**ALS2 (Alsin) in Sus scrofa**

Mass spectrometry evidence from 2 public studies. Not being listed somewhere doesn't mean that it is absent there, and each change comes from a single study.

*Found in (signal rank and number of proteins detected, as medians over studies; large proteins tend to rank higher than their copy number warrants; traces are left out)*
- oocytes  #340 of 1700 (1 study)
- cerebral cortex  #2500 of 4600 (1 study)
- caudate nucleus  #3000 of 5100 (1 study)